Title: GLYR1, Cytokine-like nuclear factor N-PAC, Homo sapiens (entries 1 to 255 of 767)

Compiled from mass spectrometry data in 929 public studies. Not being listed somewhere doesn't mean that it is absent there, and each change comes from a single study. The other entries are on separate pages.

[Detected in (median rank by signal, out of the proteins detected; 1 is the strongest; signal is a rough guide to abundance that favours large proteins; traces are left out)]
- acute myeloid leukemia cells | #530 of 4300 (1 study)
- naive T cells | #630 of 5400 (1 study)
- patient-derived glioblastoma cells | #550 of 4100 (1 study)
- prostate cancer organoids | #780 of 7100 (1 study)
- neurons | #750 of 5800 (1 study)
- neural progenitor cells | #890 of 7300 (3 studies, 880 to 2300)
- iPSC-derived neural cells | #950 of 8300 (1 study)
- memory T cells | #790 of 5500 (1 study)
- skin tumor | #890 of 6500 (1 study)
- double-positive cells | #850 of 5800 (1 study)
- iPSC-derived cardioids | #760 of 4600 (1 study)
- CD4+CCR6+ T cells | #790 of 5000 (1 study)
- embryonic stem cells | #990 of 7100 (6 studies, 860 to 2200)
- chronic lymphocytic leukemia cells | #730 of 3800 (3 studies, 690 to 740)
- SEM cells | #1100 of 8100 (1 study)
- peripheral blood AML blasts | #940 of 5500 (1 study)
- D283 Med cells | #1200 of 9600 (1 study)
- MAST109 cells | #1200 of 8700 (1 study)
- THP-1 macrophages (Homo sapiens with Vaccinia virus) | #1100 of 7200 (1 study)
- T2 cells | #920 of 4700 (1 study)
- CD4+ T cells | #1200 of 7700 (3 studies, 840 to 2100)
- Mast97 cells | #1300 of 8700 (1 study)
- KCNR cells | #1300 of 8700 (1 study)
- B cells | #940 of 4400 (2 studies, 820 to 1100)
- peripheral blood leukemia cells | #1100 of 5600 (3 studies, 920 to 1300)
- anterior lens capsule | #1100 of 5500 (1 study)
- renal proximal tubular epithelial cells | #1300 of 7500 (1 study)
- T-ALL cells | #1000 of 4800 (2 studies, 440 to 1600)
- NB1 cells | #1400 of 8300 (2 studies, 1300 to 1400)
- Flp-In T-REx 293 cells | #1400 of 8300 (1 study)
- peripheral blood mononuclear cells | #1100 of 5900 (5 studies, 490 to 2000)
- naive B cells | #860 of 3300 (2 studies, 810 to 900)
- conventional CD4+ T cells | #830 of 3000 (1 study)
- regulatory T cells | #850 of 3100 (1 study)
- telencephalic organoids | #1200 of 5900 (1 study)
- iPSC-derived neuronal cells | #1400 of 7600 (1 study)
- renal proximal tubular epithelial cells (Homo sapiens with BK polyomavirus) | #1300 of 7500 (1 study)
- HSC-6 cells | #900 of 3200 (1 study)
- AML cells | #1300 of 6000 (3 studies, 1100 to 4100)
- thymus | #910 of 3100 (1 study)
- CD34+ hematopoietic stem/progenitor cells | #1400 of 7000 (1 study)
- Huh7 cells (Homo sapiens with MERS coronavirus) | #1400 of 6900 (1 study)
- blood neutrophils | #1000 of 3800 (9 studies, middle half 900 to 1500)
- intermediate monocytes | #1100 of 4100 (1 study)
- CD3+ T cells | #940 of 3100 (1 study)
- TT cells | #1500 of 8100 (1 study)
- medulloblastoma | #1500 of 7700 (2 studies, 1400 to 1600)
- urothelial cells | #1500 of 7500 (1 study)
- OCI-Ly1 cells | #1500 of 7900 (1 study)
- bone marrow plasma cells | #1200 of 4900 (2 studies, 870 to 1600)
- 293T cells | #1500 of 7600 (1 study)
- AML blasts | #1300 of 5800 (2 studies, 1100 to 1500)
- A-498 cells | #1300 of 5300 (2 studies, 890 to 1700)
- KYSE-270 cells | #1600 of 8300 (1 study)
- skin-derived mast cells | #1100 of 4100 (1 study)
- 293T cells (Homo sapiens with Severe acute respiratory syndrome coronavirus 2) | #1500 of 7600 (1 study)
- THP-1 cells (Homo sapiens with Semliki Forest virus) | #1200 of 4900 (1 study)
- low-grade serous ovarian carcinoma cell lines | #1300 of 5500 (1 study)
- LGG275 astrocytoma cells | #1300 of 5300 (1 study)
- NBL-S cells | #1100 of 3900 (1 study)
- kidney organoids | #1100 of 3800 (2 studies, 720 to 1500)
- HT-29 cells | #1500 of 7500 (5 studies, 1400 to 3500)
- urothelial cells (Homo sapiens with BK polyomavirus) | #1600 of 7500 (1 study)
- CD34+ bone marrow cells | #1200 of 4100 (1 study)
- medulloblastoma tumor | #1600 of 8300 (1 study)
- SK-MEL-28 cells | #1900 of 11000 (1 study)
- ileum | #1100 of 3500 (1 study)
- cerebral organoids | #1400 of 5700 (8 studies, middle half 1200 to 1600)
- N/TERT-1 keratinocytes | #1500 of 6900 (1 study)
- peripheral blood leukocytes | #1200 of 4100 (1 study)
- Merkel cell carcinoma xenograft tumor (Homo sapiens with Mus musculus) | #1900 of 11000 (1 study)
- SK-BR-3 cells | #1400 of 5600 (3 studies, 1100 to 2000)
- SU.86.86 cells | #1700 of 7900 (1 study)
- CD8+ CAR-T cells | #1500 of 6400 (1 study)
- RC-K8 cells | #1700 of 7800 (1 study)
- stem cell-derived cerebral organoids | #1400 of 5600 (1 study)
- VL-17A cells | #1500 of 6100 (1 study)
- TEX cells | #1600 of 6800 (1 study)
- A549 cells (Homo sapiens with Simian adenovirus Y25 with Severe acute respiratory syndrome coronavirus 2) | #1600 of 6400 (1 study)
- kidney tubulointerstitium | #1700 of 6800 (1 study)
- fibroblasts (Homo sapiens with Murine respirovirus) | #1700 of 7300 (1 study)
- monocytes (Homo sapiens with Zika virus) | #1100 of 2800 (1 study)
- MDA-MB-231-LM2 cells | #1500 of 5600 (1 study)
- induced pluripotent stem cells | #1800 of 7300 (17 studies, middle half 1500 to 2200)
- RD cells | #1800 of 7700 (2 studies, 1600 to 2000)
- EA.hy926 cells | #1800 of 7900 (2 studies, 1600 to 2100)
- KMS-34 cells | #1400 of 4700 (1 study)
- MFM223 and MDA-MB-231 cells | #1700 of 6900 (1 study)
- spleen | #1200 of 3200 (1 study)
- NALM-6 cells | #1900 of 8100 (1 study)
- HSMM-C3 cells | #1300 of 4100 (1 study)
- mobilized peripheral blood CD34+ cells | #1900 of 8300 (1 study)
- pluripotent stem cells | #1600 of 5600 (1 study)
- Huh7 cells (Homo sapiens with Severe acute respiratory syndrome coronavirus 2) | #1600 of 5900 (2 studies, 1400 to 1800)
- leukemic stem/progenitor cells | #1900 of 7800 (1 study)
- Huh7 cells (Homo sapiens with SARS coronavirus) | #1700 of 6500 (1 study)
- colorectal cancer organoids | #1700 of 6200 (3 studies, 1400 to 1900)
- iPSC-derived cardiomyocytes | #1600 of 6100 (6 studies, 1300 to 2900)
- MEL202 R625G-DEG cells | #1900 of 7900 (1 study)
- pluripotent stem cell-derived neurons | #1300 of 4100 (1 study)
- BxPC-3 cells | #1200 of 3400 (2 studies)
- KBM-7 cells | #1800 of 7500 (1 study)
- THP-1 cells | #1600 of 5500 (14 studies, middle half 1200 to 2100)
- HEK293T cells (Homo sapiens with Severe acute respiratory syndrome coronavirus 2) | #1500 of 5200 (1 study)
- HFFF-TERT fibroblasts (Homo sapiens with human cytomegalovirus) | #1600 of 5800 (1 study)
- DLD-1 cells | #1900 of 7800 (4 studies, 1700 to 3800)
- T24 cells | #1700 of 6400 (2 studies, 1500 to 2000)
- KM12L4a cells | #1600 of 5600 (1 study)
- neutrophils | #1200 of 3100 (4 studies, 1100 to 1800)
- RPMI-8226 cells | #1500 of 4900 (3 studies, 450 to 2400)
- CD4+ CAR-T cells | #1600 of 5100 (1 study)
- KM12C cells | #1800 of 6800 (1 study)
- induced neurons | #1800 of 6700 (4 studies, 1000 to 2400)
- KARPAS-45 cells | #1300 of 3400 (1 study)
- SH-SY5Y cells | #1900 of 7500 (13 studies, middle half 1600 to 2400)
- OPM-2 cells | #2000 of 8100 (1 study)
- KM12SM cells | #1800 of 6700 (1 study)
- NT2-D1 cells | #1600 of 4800 (1 study)
- HFFF-TERT fibroblasts | #1900 of 6900 (2 studies, 1800 to 1900)
- iPSC-derived cardiac cells | #1900 of 6800 (1 study)
- ovarian clear cell carcinoma cells | #1800 of 6100 (1 study)
- Huh7 cells | #2000 of 7300 (10 studies, middle half 1400 to 3000)
- induced regulatory T cells | #1400 of 3500 (1 study)
- KM12 cells | #1700 of 5500 (2 studies, 1600 to 1900)
- NCI-H1568 cells | #2000 of 7200 (1 study)
- pleura | #1700 of 5500 (1 study)
- BE(2)-C cells | #1700 of 5400 (2 studies, 1700 to 1800)
- dentate gyrus | #1600 of 4900 (1 study)
- COR-L24 cells | #2100 of 8500 (1 study)
- MV4-11 cells | #2000 of 7000 (4 studies, 1600 to 2400)
- MCF10A cells | #1900 of 6800 (6 studies, 1400 to 2700)
- HAP1 cells | #2000 of 7000 (12 studies, middle half 1600 to 2400)
- A2780 cells | #2000 of 7300 (3 studies, 83 to 3300)
- TIG-3 cells | #1900 of 6700 (1 study)
- MOLT-4 cells | #1800 of 5600 (2 studies, 1700 to 1800)
- embryoid bodies | #2000 of 7200 (1 study)
- cultured cancer cells | #2200 of 8300 (1 study)
- OCI cells | #1300 of 2900 (1 study)
- 1321N1 cells | #2500 of 11000 (1 study)
- neural stem cells | #2200 of 8400 (2 studies, 1800 to 2500)
- lymphoma cell lines | #2300 of 9100 (1 study)
- ventricular zone | #1200 of 2600 (1 study)
- ALL-SIL cells | #1400 of 3300 (1 study)
- iPSC-derived microglia | #2000 of 6700 (2 studies)
- H460 cells | #1700 of 4800 (2 studies, 1400 to 1900)
- HFFF-TERT fibroblasts (Homo sapiens with Human betaherpesvirus 5) | #2000 of 7000 (2 studies, 1100 to 2900)
- ML-2 cells | #1900 of 5800 (1 study)
- bile duct | #1700 of 4600 (1 study)
- MD55A3 cells | #2100 of 7700 (1 study)
- QBI-293 cells | #2000 of 7000 (1 study)
- iPSC-derived dopaminergic neurons | #2300 of 8800 (1 study)
- VCaP cells | #1900 of 6300 (2 studies, 1500 to 2400)
- cortical plate | #1200 of 2600 (1 study)
- LS1034 cells | #2200 of 7900 (1 study)
- 2-cell embryo | #1900 of 6100 (1 study)
- CD8+ T cells | #1200 of 2400 (2 studies, 1100 to 1300)
- PL-21 cells | #1900 of 5700 (1 study)
- MCF7 and T47D cells | #2100 of 7400 (1 study)
- NCI-H660 cells | #2400 of 9500 (1 study)
- THP-1 macrophages | #1700 of 4900 (7 studies, 1200 to 2600)
- iPSC-derived podocytes | #1400 of 3400 (1 study)
- HFFF-TERT fibroblasts (Homo sapiens with Vaccinia virus) | #2100 of 6900 (2 studies, 2000 to 2100)
- SW620 cells | #2000 of 6700 (4 studies, 1100 to 2400)
- exocrine pancreas | #1900 of 5800 (2 studies, 1300 to 2500)
- T47D cells | #1900 of 5900 (3 studies, 1500 to 2900)
- lentoid bodies | #2300 of 8700 (1 study)
- PNT1A cells | #1800 of 5300 (1 study)
- fibroblasts | #2100 of 7000 (4 studies, 1700 to 2800)
- articular chondrocytes | #2200 of 7200 (1 study)
- cervical squamous cell carcinoma cells | #2000 of 6300 (1 study)
- MO3.13 cells | #1300 of 2400 (2 studies, 670 to 1800)
- NCI-H929 cells | #2300 of 8500 (1 study)
- frontal lobe | #1400 of 3000 (1 study)
- BT-474 cells | #1900 of 5800 (4 studies, 1100 to 2300)
- HaCaT cells | #1900 of 5800 (5 studies, 1400 to 2800)
- 22Rv1 cells | #1800 of 5200 (7 studies, 1700 to 2500)
- umbilical cord blood | #1200 of 2200 (1 study)
- HLE-B3 cells | #1700 of 4600 (1 study)
- Ewing sarcoma xenograft tumors (Homo sapiens with Mus musculus) | #1900 of 5600 (1 study)
- skeletal muscle | #1800 of 5100 (1 study)
- HEK293 cells | #2100 of 6800 (36 studies, middle half 1800 to 2500)
- cortical organoids | #1800 of 4900 (4 studies, 1200 to 2100)
- PEER cells | #1500 of 3400 (1 study)
- iPSC-derived cortical neurons | #1900 of 5500 (2 studies, 1600 to 2200)
- trophectoderm-like cells | #2400 of 8600 (1 study)
- Jurkat cells | #2100 of 6300 (16 studies, middle half 1800 to 2400)
- 1411H cells | #1200 of 2100 (1 study)
- A549 cells (Homo sapiens with Influenza A virus) | #2400 of 8600 (3 studies, 2000 to 2600)
- SK-N-BE(2)-C cells | #1800 of 4700 (1 study)
- OVCAR-3 cells | #2400 of 8700 (2 studies, 2200 to 2700)
- iPSC-derived retinal pigment epithelium | #2300 of 7600 (1 study)
- CD8+ T cell clones | #1400 of 2800 (1 study)
- ovarian tumor | #2200 of 7300 (3 studies, 2200 to 2500)
- RH36 cells | #1700 of 4300 (1 study)
- Calu-3 cells | #2300 of 7400 (2 studies, 2000 to 2500)
- BT-20 cells | #2400 of 8100 (1 study)
- neuroblastoma cells | #1600 of 3800 (1 study)
- P12-ICHIKAWA cells | #1500 of 3300 (1 study)
- SK-N-BE(2) cells (Homo sapiens with Human alphaherpesvirus 3) | #2000 of 5600 (1 study)
- tumor | #2100 of 6200 (1 study)
- K562 cells | #2100 of 6100 (21 studies, middle half 1900 to 2600)
- H441 cells | #2300 of 7600 (3 studies, 1900 to 3500)
- monocytes | #1400 of 2900 (4 studies, 1100 to 1800)
- lung | #2300 of 7300 (4 studies, 1400 to 2800)
- mesangial cells | #2200 of 6800 (1 study)
- retinal pigment epithelium | #2300 of 7100 (1 study)
- brainstem organoids | #1500 of 3000 (1 study)
- osteosarcoma cells | #2300 of 7100 (1 study)
- kidney | #1800 of 4200 (4 studies, 1100 to 2300)
- LS180 cells | #2800 of 11000 (1 study)
- HFF-1 cells | #2300 of 7200 (2 studies, 2000 to 2600)
- iPSC-derived cardiomyocyte differentiation culture | #1800 of 4400 (1 study)
- gastric cancer cell lines | #2400 of 7500 (1 study)
- HUVEC-CS cells | #2100 of 5900 (1 study)
- induced hepatocytes | #2100 of 5900 (1 study)
- Flp-In 293 cells | #2400 of 7700 (1 study)
- Capan-2 cells | #1900 of 4900 (1 study)
- SUP-T1 cells | #1500 of 3100 (1 study)
- SU-DIPGXIII cells | #1400 of 2600 (1 study)
- OCI-AML2 cells | #2100 of 6100 (1 study)
- pancreatic cancer cells | #2200 of 6300 (3 studies, 1400 to 2500)
- HEK293A cells | #1800 of 4400 (1 study)
- iPSC-derived neurons | #2300 of 6800 (6 studies, 1300 to 3200)
- pericytes | #2200 of 6500 (1 study)
- H9 embryonic stem cells | #1900 of 4600 (1 study)
- HD-MB03 cells | #1800 of 4300 (2 studies, 1700 to 2000)
- MM.1S cells | #2100 of 5400 (7 studies, 1800 to 3300)
- OVCAR-8 cells | #2200 of 6300 (2 studies, 2000 to 2500)
- blastocyst | #2100 of 5800 (1 study)
- Ramos cells | #1900 of 4500 (3 studies, 1700 to 2200)
- HUVEC | #2400 of 7500 (4 studies, 2200 to 3100)
- prostate cancer cells | #2600 of 8400 (2 studies, 2300 to 2800)
- iPSC-derived astrocytes (Homo sapiens with JC polyomavirus) | #2500 of 7600 (1 study)
- T cells | #1700 of 3700 (5 studies, 1000 to 2000)
- naive pluripotent stem cells | #1900 of 4300 (1 study)
- A375 cells | #2200 of 6100 (11 studies, middle half 2100 to 2600)
- U2OS cells | #2300 of 6500 (14 studies, middle half 2000 to 2700)
- SKM-1 cells | #2200 of 6000 (1 study)
- ME-1 cells | #2200 of 5800 (1 study)
- giant cell tumor of bone cells | #2400 of 7000 (1 study)
- breast tumor | #1900 of 4600 (5 studies, 1300 to 4100)
- RCC4 cells | #2300 of 6300 (1 study)
- HMC3 cells | #2600 of 8100 (2 studies, 2300 to 2900)
- HT-1080 cells | #2600 of 8200 (3 studies, 1900 to 3200)
- endothelial cells | #1900 of 4300 (1 study)
- A673 cells | #2200 of 5900 (2 studies, 1700 to 2700)
- fibroblasts (Homo sapiens with Human betaherpesvirus 5) | #2400 of 6900 (1 study)
- patient-derived tumoroids | #2300 of 6600 (1 study)
- OMM2.3 cells | #1700 of 3300 (1 study)
- glioma stem cells | #2400 of 7000 (3 studies, 1300 to 2900)
- mammary xenograft tumor (Homo sapiens with Mus musculus) | #2600 of 8100 (1 study)
- LNCaP AI cells | #2400 of 6700 (1 study)
- low-density neutrophils | #1700 of 3200 (1 study)
- LOUCY cells | #1800 of 3600 (1 study)
- endothelial colony forming cells | #2700 of 8300 (1 study)